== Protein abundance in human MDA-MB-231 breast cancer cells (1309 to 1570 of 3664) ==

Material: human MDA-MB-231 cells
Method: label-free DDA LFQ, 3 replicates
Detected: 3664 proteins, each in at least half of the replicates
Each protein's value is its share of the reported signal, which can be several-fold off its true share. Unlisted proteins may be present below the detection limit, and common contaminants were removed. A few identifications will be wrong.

1309. ZC3H15	73 ppm
1310. METAP1	73 ppm
1311. PPP1R14B	72 ppm
1312. RAE1	72 ppm
1313. GPRC5A	72 ppm
1314. PRPF31	72 ppm
1315. YLPM1	72 ppm
1316. ARMT1	72 ppm
1317. TMED7	71 ppm
1318. TFAM	71 ppm
1319. SNRPC	71 ppm
1320. NUTF2	71 ppm
1321. HSPA4L	71 ppm
1322. KPNA3	71 ppm
1323. TIPRL	71 ppm
1324. PPIF	71 ppm
1325. SH3GLB2	71 ppm
1326. PTPA	71 ppm
1327. NAA50	70 ppm
1328. NCKAP1	70 ppm
1329. CAVIN2	70 ppm
1330. HIBADH	70 ppm
1331. ATP6V1B2	70 ppm
1332. CYRIB	70 ppm
1333. METTL13	70 ppm
1334. MAT2B	70 ppm
1335. RDH11	70 ppm
1336. SNX12	70 ppm
1337. MRTO4	70 ppm
1338. PGAM5	70 ppm
1339. SORD	70 ppm
1340. RHEB	69 ppm
1341. ATP5MG	69 ppm
1342. PSMA2	69 ppm
1343. CLUH	69 ppm
1344. AP3B1	69 ppm
1345. SAMM50	69 ppm
1346. NT5C2	68 ppm
1347. SPAG9	68 ppm
1348. SRPRB	68 ppm
1349. DRG1	68 ppm
1350. NUCB2	68 ppm
1351. PDCD6	68 ppm
1352. SCCPDH	68 ppm
1353. MYCBP	68 ppm
1354. COPZ1	68 ppm
1355. PODXL	68 ppm
1356. DENR	68 ppm
1357. TPP2	68 ppm
1358. LUC7L3	68 ppm
1359. FARSA	68 ppm
1360. UBQLN1	68 ppm
1361. LGALS3BP	68 ppm
1362. RAD50	67 ppm
1363. CCAR1	67 ppm
1364. EML4	67 ppm
1365. EIF4A2	67 ppm
1366. UQCRB	67 ppm
1367. TBRG4	67 ppm
1368. TUBA4A	67 ppm
1369. SNRPE	67 ppm
1370. AIP	67 ppm
1371. SON	67 ppm
1372. CTBP1	66 ppm
1373. NCLN	66 ppm
1374. YAP1	66 ppm
1375. PTPN12	66 ppm
1376. MTREX	66 ppm
1377. PTGES	66 ppm
1378. PGM3	66 ppm
1379. PMPCB	66 ppm
1380. CFL2	66 ppm
1381. NUP107	66 ppm
1382. DNAJB11	66 ppm
1383. TBCD	66 ppm
1384. GORASP2	66 ppm
1385. PAPSS1	66 ppm
1386. SLC25A1	66 ppm
1387. RNF20	66 ppm
1388. CBX5	65 ppm
1389. MELTF	65 ppm
1390. RAVER1	65 ppm
1391. ILVBL	65 ppm
1392. KPNA1	65 ppm
1393. PBDC1	65 ppm
1394. AHCYL1	65 ppm
1395. SAMHD1	65 ppm
1396. RAB35	65 ppm
1397. CPSF7	65 ppm
1398. TOMM22	65 ppm
1399. POLDIP3	65 ppm
1400. SCAMP3	65 ppm
1401. PPP2R2A	65 ppm
1402. CLINT1	65 ppm
1403. AP1B1	64 ppm
1404. COA7	64 ppm
1405. IGF2BP2	64 ppm
1406. ARHGEF1	64 ppm
1407. UBE2K	64 ppm
1408. PEPD	63 ppm
1409. ENSA	63 ppm
1410. GATD3	63 ppm
1411. NSDHL	63 ppm
1412. GPX1	63 ppm
1413. LIN7C	63 ppm
1414. ESD	63 ppm
1415. AP3D1	63 ppm
1416. HDAC1	63 ppm
1417. AP1M1	63 ppm
1418. SPCS2	63 ppm
1419. COPS2	62 ppm
1420. PRRC2A	62 ppm
1421. DNMBP	62 ppm
1422. HGS	62 ppm
1423. HAT1	62 ppm
1424. NUP160	62 ppm
1425. BOP1	62 ppm
1426. SRPRA	62 ppm
1427. SH3BGRL	62 ppm
1428. PYCR2	62 ppm
1429. POLDIP2	62 ppm
1430. AP2A2	62 ppm
1431. SLC25A10	62 ppm
1432. NUP62	62 ppm
1433. UBE2V1	62 ppm
1434. TRA2A	62 ppm
1435. NDUFS3	62 ppm
1436. GNL3	62 ppm
1437. AGK	61 ppm
1438. ACBD3	61 ppm
1439. SUCLG1	61 ppm
1440. NDUFS2	61 ppm
1441. NCBP3	61 ppm
1442. TRMT10C	61 ppm
1443. RIC8A	61 ppm
1444. LPP	61 ppm
1445. SACM1L	61 ppm
1446. RHOC	61 ppm
1447. CTNNB1	61 ppm
1448. SNRPF	61 ppm
1449. SOAT1	61 ppm
1450. BCCIP	61 ppm
1451. COMT	60 ppm
1452. SCRIB	60 ppm
1453. VAMP8	60 ppm
1454. OGFR	60 ppm
1455. TMEM33	60 ppm
1456. SUN1	60 ppm
1457. SPR	60 ppm
1458. PSMA6	60 ppm
1459. PFDN4	59 ppm
1460. NDUFA9	59 ppm
1461. SNRPB2	59 ppm
1462. IGFBP7	59 ppm
1463. EIF3J	59 ppm
1464. NXF1	59 ppm
1465. FERMT2	59 ppm
1466. OCIAD2	59 ppm
1467. RRS1	59 ppm
1468. MAP2K1	59 ppm
1469. BAZ1B	59 ppm
1470. RFC4	59 ppm
1471. NUP88	59 ppm
1472. PFDN6	59 ppm
1473. NDUFA8	58 ppm
1474. PSMD10	58 ppm
1475. GAPVD1	58 ppm
1476. PNPT1	58 ppm
1477. APLP2	58 ppm
1478. TNPO3	58 ppm
1479. PUM3	58 ppm
1480. GBF1	58 ppm
1481. TRIP6	58 ppm
1482. CSTF3	58 ppm
1483. DNPEP	58 ppm
1484. PSMB1	58 ppm
1485. PPIL1	58 ppm
1486. EEF1E1	58 ppm
1487. PRPS2	58 ppm
1488. CHP1	58 ppm
1489. CEP170	58 ppm
1490. USP10	58 ppm
1491. CRTAP	57 ppm
1492. CHERP	57 ppm
1493. NDC80	57 ppm
1494. RCN2	57 ppm
1495. RPL7L1	57 ppm
1496. CSTF1	57 ppm
1497. PRPF3	57 ppm
1498. TCEA1	57 ppm
1499. MRPL37	57 ppm
1500. GNA11	57 ppm
1501. IQGAP3	57 ppm
1502. SNX1	57 ppm
1503. EIF2AK2	57 ppm
1504. TPD52	57 ppm
1505. RRAS	56 ppm
1506. VPS26A	56 ppm
1507. ARF6	56 ppm
1508. BYSL	56 ppm
1509. PMPCA	56 ppm
1510. MTHFD1L	56 ppm
1511. RBM12	56 ppm
1512. BIN1	56 ppm
1513. RTN3	56 ppm
1514. OCIAD1	56 ppm
1515. GTF2F2	56 ppm
1516. TTN	56 ppm
1517. DYNLL1	56 ppm
1518. ARFGAP1	56 ppm
1519. GNAI3	56 ppm
1520. IDE	56 ppm
1521. USP39	56 ppm
1522. NEDD8	56 ppm
1523. GNS	55 ppm
1524. RRP9	55 ppm
1525. AFAP1L2	55 ppm
1526. CELF1	55 ppm
1527. PSAT1	55 ppm
1528. SF3B4	55 ppm
1529. GRWD1	55 ppm
1530. COPG2	54 ppm
1531. TTC1	54 ppm
1532. NPM3	54 ppm
1533. SRRM1	54 ppm
1534. GLB1	54 ppm
1535. SLC1A5	54 ppm
1536. POLD1	54 ppm
1537. AAAS	54 ppm
1538. SMCHD1	54 ppm
1539. MMS19	54 ppm
1540. PPP6C	54 ppm
1541. DDX23	54 ppm
1542. NAGK	54 ppm
1543. SUCLA2	54 ppm
1544. FKBP2	54 ppm
1545. BCAS2	54 ppm
1546. AHNAK2	54 ppm
1547. SMARCA4	54 ppm
1548. PRNP	54 ppm
1549. GSDME	54 ppm
1550. DDX47	54 ppm
1551. UBE2Z	54 ppm
1552. ALDH16A1	53 ppm
1553. AKR1C1	53 ppm
1554. XPNPEP1	53 ppm
1555. UBXN1	53 ppm
1556. P4HA2	53 ppm
1557. PTGES2	53 ppm
1558. ACAD9	53 ppm
1559. CCDC6	53 ppm
1560. DDX24	53 ppm
1561. CIRBP	53 ppm
1562. SYMPK	53 ppm
1563. RRM2	52 ppm
1564. ZC3H14	52 ppm
1565. POLR1C	52 ppm
1566. EIF2B1	52 ppm
1567. KIF23	52 ppm
1568. CAP2	52 ppm
1569. CERS2	52 ppm
1570. KIFBP	52 ppm